# TMEM91 (2-oxoisovalerate dehydrogenase subunit alpha), Sus scrofa [A0A8D0UKE9]

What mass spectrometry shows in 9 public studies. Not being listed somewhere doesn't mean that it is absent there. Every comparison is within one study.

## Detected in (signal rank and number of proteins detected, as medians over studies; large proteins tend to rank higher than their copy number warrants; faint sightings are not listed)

- pancreas: no. 480 of 6900 (1 study)
- kidney: no. 640 of 3300 (1 study)
- liver: no. 930 of 5600 (1 study)
- heart: no. 490 of 1400 (1 study)
- pancreatic ductal organoids: no. 1700 of 8300 (1 study)
- endometrium: no. 1600 of 5100 (1 study)
- lung: no. 2200 of 4600 (1 study)

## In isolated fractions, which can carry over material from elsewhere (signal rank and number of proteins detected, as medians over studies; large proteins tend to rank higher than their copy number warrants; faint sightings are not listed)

- liver, microsomes: no. 240 of 1600 (1 study)

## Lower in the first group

- backfat of Ningxiang barrow pigs | 240 days vs 60 days of age | 1.3× (n=3)
- backfat of Ningxiang barrow pigs | 360 days vs 60 days of age | 1.3× (n=3)